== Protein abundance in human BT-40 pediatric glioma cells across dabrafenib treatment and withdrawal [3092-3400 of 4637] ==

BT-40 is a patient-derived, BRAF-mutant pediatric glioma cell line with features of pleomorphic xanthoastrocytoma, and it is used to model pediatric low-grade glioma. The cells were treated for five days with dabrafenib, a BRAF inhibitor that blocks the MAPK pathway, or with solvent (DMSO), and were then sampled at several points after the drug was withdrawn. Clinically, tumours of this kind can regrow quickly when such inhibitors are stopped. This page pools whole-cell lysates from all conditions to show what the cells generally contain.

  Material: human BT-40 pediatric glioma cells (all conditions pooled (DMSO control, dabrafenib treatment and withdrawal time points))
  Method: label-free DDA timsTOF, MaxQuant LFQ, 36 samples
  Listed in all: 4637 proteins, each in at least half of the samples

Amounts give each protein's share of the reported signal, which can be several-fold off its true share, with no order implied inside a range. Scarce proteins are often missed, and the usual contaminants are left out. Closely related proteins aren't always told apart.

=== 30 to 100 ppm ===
  AASS, Alpha-aminoadipic semialdehyde synthase, mitochondrial
  ACAD11, Acyl-CoA dehydrogenase family member 11
  ACBD6, Acyl-CoA-binding domain-containing protein 6
  AMFR, E3 ubiquitin-protein ligase AMFR
  ANK1, Ankyrin-1
  ANKLE2, Ankyrin repeat and LEM domain-containing protein 2
  AP3M2, AP-3 complex subunit mu-2
  APAF1, Apoptotic protease-activating factor 1
  APIP, Methylthioribulose-1-phosphate dehydratase
  APPL2, DCC-interacting protein 13-beta
  ARAP1, Arf-GAP with Rho-GAP domain, ANK repeat and PH domain-containing protein 1
  ARAP3, Arf-GAP with Rho-GAP domain, ANK repeat and PH domain-containing protein 3
  ARF4, ADP-ribosylation factor 4
  ARHGAP21, Rho GTPase-activating protein 21
  ARL6IP5, PRA1 family protein 3
  ARMC1, Armadillo repeat-containing protein 1
  ARMC6, Armadillo repeat-containing protein 6
  ARMT1, Damage-control phosphatase ARMT1
  ARSA, Arylsulfatase A
  ASCC2, Activating signal cointegrator 1 complex subunit 2
  ASH2L, Set1/Ash2 histone methyltransferase complex subunit ASH2
  ASL, Argininosuccinate lyase
  ATRX, Transcriptional regulator ATRX
  BCAT2, Branched-chain-amino-acid aminotransferase, mitochondrial
  BCKDHB, 2-oxoisovalerate dehydrogenase subunit beta, mitochondrial
  BDH2, Dehydrogenase/reductase SDR family member 6
  BID, BH3-interacting domain death agonist
  BIRC6, Dual E2 ubiquitin-conjugating enzyme/E3 ubiquitin-protein ligase BIRC6
  BMP2K, BMP-2-inducible protein kinase
  C11orf98, Uncharacterized protein C11orf98
  C5orf24, UPF0461 protein C5orf24
  C9orf78, Splicing factor C9orf78
  CABIN1, Calcineurin-binding protein cabin-1
  CARS2, Probable cysteine--tRNA ligase, mitochondrial
  CASK, Peripheral plasma membrane protein CASK
  CASP2, Caspase-2
  CC2D1A, Coiled-coil and C2 domain-containing protein 1A
  CCS, Copper chaperone for superoxide dismutase
  CD2AP, CD2-associated protein
  CD2BP2, CD2 antigen cytoplasmic tail-binding protein 2
  CDC123, Translation initiation factor eIF2 assembly protein
  CDK12, Cyclin-dependent kinase 12
  CDS2, Phosphatidate cytidylyltransferase 2
  CEP135, Centrosomal protein of 135 kDa
  CEP43, Centrosomal protein 43
  CETN2, Centrin-2
  CGGBP1, CGG triplet repeat-binding protein 1
  CHCHD6, MICOS complex subunit MIC25
  CHD1L, Chromodomain-helicase-DNA-binding protein 1-like
  CHD2, Chromodomain-helicase-DNA-binding protein 2
  CHD3, Chromodomain-helicase-DNA-binding protein 3
  CLASP1, CLIP-associating protein 1
  CLEC11A, C-type lectin domain family 11 member A
  CNOT4, CCR4-NOT transcription complex subunit 4
  COG2, Conserved oligomeric Golgi complex subunit 2
  COG3, Conserved oligomeric Golgi complex subunit 3
  COG4, Conserved oligomeric Golgi complex subunit 4
  COMMD4, COMM domain-containing protein 4
  COX7C, Cytochrome c oxidase subunit 7C, mitochondrial
  CPNE7, Copine-7
  CREB1, Cyclic AMP-responsive element-binding protein 1
  CYB5R1, NADH-cytochrome b5 reductase 1
  CYP20A1, Cytochrome P450 20A1
  DCAF8, DDB1- and CUL4-associated factor 8
  DDB2, DNA damage-binding protein 2
  DDX20, Probable ATP-dependent RNA helicase DDX20
  DDX24, ATP-dependent RNA helicase DDX24
  DDX31, ATP-dependent DNA helicase DDX31
  DDX3Y, ATP-dependent RNA helicase DDX3Y
  DEGS1, Sphingolipid delta(4)-desaturase DES1
  DENND10/DENND10P1, DENN domain-containing protein 10
  DHX16, Pre-mRNA-splicing factor ATP-dependent RNA helicase DHX16
  DHX29, ATP-dependent RNA helicase DHX29
  DNAAF10, Dynein axonemal assembly factor 10
  DNAAF5, Dynein axonemal assembly factor 5
  DNAJC5, DnaJ homolog subfamily C member 5
  DNTTIP2, Deoxynucleotidyltransferase terminal-interacting protein 2
  DRG2, Developmentally-regulated GTP-binding protein 2
  DVL2, Segment polarity protein dishevelled homolog DVL-2
  EDEM3, ER degradation-enhancing alpha-mannosidase-like protein 3
  EHBP1, EH domain-binding protein 1
  EHMT2, Histone-lysine N-methyltransferase EHMT2
  EIF4E2, Eukaryotic translation initiation factor 4E type 2
  EIF4EBP1, Eukaryotic translation initiation factor 4E-binding protein 1
  ELOA, Elongin-A
  ELP1, Elongator complex protein 1
  EML3, Echinoderm microtubule-associated protein-like 3
  EOGT, EGF domain-specific O-linked N-acetylglucosamine transferase
  EPHB4, Ephrin type-B receptor 4
  ERC1, ELKS/Rab6-interacting/CAST family member 1
  ERGIC2, Endoplasmic reticulum-Golgi intermediate compartment protein 2
  EXOC3, Exocyst complex component 3
  FBXO22, F-box only protein 22
  FERRY3, Ferry endosomal RAB5 effector complex subunit 3
  FHL3, Four and a half LIM domains protein 3
  FIBP, Acidic fibroblast growth factor intracellular-binding protein
  FRYL, Protein furry homolog-like
  FYCO1, FYVE and coiled-coil domain-containing protein 1
  GALNS, N-acetylgalactosamine-6-sulfatase
  GALNT1, Polypeptide N-acetylgalactosaminyltransferase 1
  GIT1, ARF GTPase-activating protein GIT1
  GMDS, GDP-mannose 4,6 dehydratase
  GNA13, Guanine nucleotide-binding protein subunit alpha-13
  GNB4, Guanine nucleotide-binding protein subunit beta-4
  GOLGA5, Golgin subfamily A member 5
  GOLM1, Golgi membrane protein 1
  GOLM2, Protein GOLM2
  GOSR1, Golgi SNAP receptor complex member 1
  GPATCH8, G patch domain-containing protein 8
  GPC6, Glypican-6
  GPHN, Gephyrin
  GRB10, Growth factor receptor-bound protein 10
  GRIPAP1, GRIP1-associated protein 1
  GSK3A, Glycogen synthase kinase-3 alpha
  GTF2B, Transcription initiation factor IIB
  GTF2E1, General transcription factor IIE subunit 1
  GUK1, Guanylate kinase
  HAGH, Hydroxyacylglutathione hydrolase, mitochondrial
  IGSF8, Immunoglobulin superfamily member 8
  IMP4, U3 small nucleolar ribonucleoprotein protein IMP4
  INTS1, Integrator complex subunit 1
  INTS13, Integrator complex subunit 13
  INTS5, Integrator complex subunit 5
  ITPRID2, Protein ITPRID2
  JAK1, Tyrosine-protein kinase JAK1
  KIAA1549L, UPF0606 protein KIAA1549L
  KIF11, Kinesin-like protein KIF11
  KLHL5, Kelch-like protein 5
  KRR1, KRR1 small subunit processome component homolog
  LACTB2, Endoribonuclease LACTB2
  LAMA2, Laminin subunit alpha-2
  LAMB2, Laminin subunit beta-2
  LBR, Delta(14)-sterol reductase LBR
  LCLAT1, Lysocardiolipin acyltransferase 1
  LEO1, RNA polymerase-associated protein LEO1
  LGALS8, Galectin-8
  LLGL1, Lethal(2) giant larvae protein homolog 1
  LOXL3, Lysyl oxidase homolog 3
  LRRC8A, Volume-regulated anion channel subunit LRRC8A
  LTBP2, Latent-transforming growth factor beta-binding protein 2
  LTN1, E3 ubiquitin-protein ligase listerin
  MAP3K7, Mitogen-activated protein kinase kinase kinase 7
  MCCC1, Methylcrotonoyl-CoA carboxylase subunit alpha, mitochondrial
  MDN1, Midasin
  MEPCE, 7SK snRNA methylphosphate capping enzyme
  METTL13, eEF1A lysine and N-terminal methyltransferase
  MFN2, Mitofusin-2
  MGAT2, Alpha-1,6-mannosyl-glycoprotein 2-beta-N-acetylglucosaminyltransferase
  MGRN1, E3 ubiquitin-protein ligase MGRN1
  MIA2, Melanoma inhibitory activity protein 2
  MICAL1, [F-actin]-monooxygenase MICAL1
  MIOS, GATOR2 complex protein MIOS
  MLF2, Myeloid leukemia factor 2
  MLLT11, Protein AF1q
  MPG, DNA-3-methyladenine glycosylase
  MRPL24, Large ribosomal subunit protein uL24m
  MRPL27, Large ribosomal subunit protein bL27m
  MRPL3, Large ribosomal subunit protein uL3m
  MRPL41, Large ribosomal subunit protein mL41
  MRPL51, Large ribosomal subunit protein mL51
  MRPL57, Large ribosomal subunit protein mL63
  MTIF2, Translation initiation factor IF-2, mitochondrial
  MTMR1, Phosphatidylinositol-3-phosphate phosphatase MTMR1
  MTMR6, Phosphatidylinositol-3,5-bisphosphate 3-phosphatase MTMR6
  MTOR, Serine/threonine-protein kinase mTOR
  NCAPH, Condensin complex subunit 2
  NDUFAF3, NADH dehydrogenase [ubiquinone] 1 alpha subcomplex assembly factor 3
  NDUFB5, NADH dehydrogenase [ubiquinone] 1 beta subcomplex subunit 5, mitochondrial
  NECTIN2, Nectin-2
  NEK7, Serine/threonine-protein kinase Nek7
  NELFB, Negative elongation factor B
  NGDN, Neuroguidin
  NHEJ1, Non-homologous end-joining factor 1
  NIP7, 60S ribosome subunit biogenesis protein NIP7 homolog
  NME3, Nucleoside diphosphate kinase 3
  NOC3L, Nucleolar complex protein 3 homolog
  NOL11, Nucleolar protein 11
  NOP14, Nucleolar protein 14
  NT5C3A, Cytosolic 5'-nucleotidase 3A
  NT5DC2, 5'-nucleotidase domain-containing protein 2
  NUP188, Nucleoporin NUP188
  NXN, Nucleoredoxin
  PAPOLA, Poly(A) polymerase alpha
  PAPPA, Pappalysin-1
  PBK, Lymphokine-activated killer T-cell-originated protein kinase
  PBXIP1, Pre-B-cell leukemia transcription factor-interacting protein 1
  PCM1, Pericentriolar material 1 protein
  PDE6D, Retinal rod rhodopsin-sensitive cGMP 3',5'-cyclic phosphodiesterase subunit delta
  PDLIM5, PDZ and LIM domain protein 5
  PELO, Protein pelota homolog
  PES1, Pescadillo homolog
  PEX11B, Peroxisomal membrane protein 11B
  PEX5, Peroxisomal targeting signal 1 receptor
  PHACTR4, Phosphatase and actin regulator 4
  PIEZO1, Piezo-type mechanosensitive ion channel component 1
  PIN4, Peptidyl-prolyl cis-trans isomerase NIMA-interacting 4
  PLXNA2, Plexin-A2
  PMVK, Phosphomevalonate kinase
  POLE3, DNA polymerase epsilon subunit 3
  POLR2I, DNA-directed RNA polymerase II subunit RPB9
  POM121C, Nuclear envelope pore membrane protein POM 121C
  POMP, Proteasome maturation protein
  PPIE, Peptidyl-prolyl cis-trans isomerase E
  PPIP5K2, Inositol hexakisphosphate and diphosphoinositol-pentakisphosphate kinase 2
  PRKCI, Protein kinase C iota type
  PRMT7, Protein arginine N-methyltransferase 7
  PRNP, Major prion protein
  PSD3, PH and SEC7 domain-containing protein 3
  PSMG1, Proteasome assembly chaperone 1
  PTAR1, Protein prenyltransferase alpha subunit repeat-containing protein 1
  PTPN14, Tyrosine-protein phosphatase non-receptor type 14
  PTPRS, Receptor-type tyrosine-protein phosphatase S
  PWP1, Periodic tryptophan protein 1 homolog
  RAB4A, Ras-related protein Rab-4A
  RAB9A, Ras-related protein Rab-9A
  RABL3, Rab-like protein 3
  RAD21, Double-strand-break repair protein rad21 homolog
  RBBP5, Retinoblastoma-binding protein 5
  RBM15, RNA-binding protein 15
  RBM47, RNA-binding protein 47
  RBM7, RNA-binding protein 7
  RBMS2, RNA-binding motif, single-stranded-interacting protein 2
  RCOR1, REST corepressor 1
  RFC4, Replication factor C subunit 4
  RIOK1, Serine/threonine-protein kinase RIO1
  RMDN3, Regulator of microtubule dynamics protein 3
  RNASEH2B, Ribonuclease H2 subunit B
  RNF114, E3 ubiquitin-protein ligase RNF114
  RNF181, E3 ubiquitin-protein ligase RNF181
  ROCK1, Rho-associated protein kinase 1
  RPAP3, RNA polymerase II-associated protein 3
  RPP38, Ribonuclease P protein subunit p38
  RPS4Y1, Small ribosomal subunit protein eS4, Y isoform 1
  RPS6KA5, Ribosomal protein S6 kinase alpha-5
  RRM2B, Ribonucleoside-diphosphate reductase subunit M2 B
  RWDD1, RWD domain-containing protein 1
  SCAF11, Protein SCAF11
  SCAMP2, Secretory carrier-associated membrane protein 2
  SEC24B, Protein transport protein Sec24B
  SEPTIN10, Septin-10
  SEPTIN5, Septin-5
  SETD7, Histone-lysine N-methyltransferase SETD7
  SETDB1, Histone-lysine N-methyltransferase SETDB1
  SHH, Sonic hedgehog protein
  SHPK, Sedoheptulokinase
  SLC25A10, Mitochondrial dicarboxylate carrier
  SMAD2, Mothers against decapentaplegic homolog 2
  SMYD2, N-lysine methyltransferase SMYD2
  SNRNP27, U4/U6.U5 small nuclear ribonucleoprotein 27 kDa protein
  SNRPB2, U2 small nuclear ribonucleoprotein B''
  SOAT1, Sterol O-acyltransferase 1
  SPG21, Maspardin
  SRGAP2/SRGAP2C, SLIT-ROBO Rho GTPase-activating protein 2
  STAMBP, STAM-binding protein
  STUB1, E3 ubiquitin-protein ligase CHIP
  STX10, Syntaxin-10
  STX5, Syntaxin-5
  STX8, Syntaxin-8
  SYNE1, Nesprin-1
  SYNJ2BP, Synaptojanin-2-binding protein
  TAB1, TGF-beta-activated kinase 1 and MAP3K7-binding protein 1
  TAF10, Transcription initiation factor TFIID subunit 10
  TAMM41, Phosphatidate cytidylyltransferase, mitochondrial
  TBC1D10B, TBC1 domain family member 10B
  TBRG4, FAST kinase domain-containing protein 4
  TCAF1, TRPM8 channel-associated factor 1
  TCF25, Ribosome quality control complex subunit TCF25
  TFIP11, Tuftelin-interacting protein 11
  TGS1, Trimethylguanosine synthase
  THOC3, THO complex subunit 3
  THUMPD3, tRNA (guanine(6)-N(2))-methyltransferase THUMP3
  TIA1, Cytotoxic granule associated RNA binding protein TIA1
  TMED5, Transmembrane emp24 domain-containing protein 5
  TMEM87B, Transmembrane protein 87B
  TMLHE, Trimethyllysine dioxygenase, mitochondrial
  TMX2, Thioredoxin-related transmembrane protein 2
  TNC, Tenascin
  TNFRSF10A, Tumor necrosis factor receptor superfamily member 10A
  TOR4A, Torsin-4A
  TPBG, Trophoblast glycoprotein
  TPMT, Thiopurine S-methyltransferase
  TRAPPC12, Trafficking protein particle complex subunit 12
  TRIM38, E3 ubiquitin-protein ligase TRIM38
  TRUB1, Pseudouridylate synthase TRUB1
  TSC22D1, TSC22 domain family protein 1
  TXNDC9, Thioredoxin domain-containing protein 9
  UBE2L6, Ubiquitin/ISG15-conjugating enzyme E2 L6
  UBFD1, Ubiquitin domain-containing protein UBFD1
  UCHL1, Ubiquitin carboxyl-terminal hydrolase isozyme L1
  URI1, Unconventional prefoldin RPB5 interactor 1
  USP15, Ubiquitin carboxyl-terminal hydrolase 15
  USP19, Ubiquitin carboxyl-terminal hydrolase 19
  UTP25, U3 small nucleolar RNA-associated protein 25 homolog
  VPS33B, Vacuolar protein sorting-associated protein 33B
  VPS39, Vam6/Vps39-like protein
  WDR26, WD repeat-containing protein 26
  WDR33, pre-mRNA 3' end processing protein WDR33
  WDR46, WD repeat-containing protein 46
  WDR59, GATOR2 complex protein WDR59
  WWTR1, WW domain-containing transcription regulator protein 1
  XAB2, Pre-mRNA-splicing factor SYF1
  XPC, DNA repair protein complementing XP-C cells
  XYLB, Xylulose kinase
  YIPF3, Protein YIPF3
  YTHDC2, 3'-5' RNA helicase YTHDC2
  ZC3H14, Zinc finger CCCH domain-containing protein 14
  ZMYND8, MYND-type zinc finger-containing chromatin reader ZMYND8
  ZNF148, Zinc finger protein 148
  ZNF827, Zinc finger protein 827